## Arabidopsis thaliana At3g62290, ADP-ribosylation factor A1E [AT3G62290]

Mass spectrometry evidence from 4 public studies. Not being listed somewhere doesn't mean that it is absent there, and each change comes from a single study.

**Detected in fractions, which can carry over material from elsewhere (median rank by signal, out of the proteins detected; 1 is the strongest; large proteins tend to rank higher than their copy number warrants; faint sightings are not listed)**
* cultured cells, clathrin-coated vesicles	no. 110 of 3400 (1 study)
* leaf, Golgi apparatus	no. 82 of 730 (1 study)
* hypocotyl, membranes	no. 190 of 910 (1 study)

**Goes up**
* Arabidopsis thaliana Col-0 plants; nitrogen starvation vs control with nitrogen: quantified only in nitrogen starvation (n=4)
* Arabidopsis thaliana plants; nitrogen starvation vs control with nitrogen, in atg5 knockout: quantified only in atg5 N starvation (n=4)
* Arabidopsis thaliana plants; nitrogen starvation vs control with nitrogen, in atg7 knockout: quantified only in atg7 N starvation (n=4)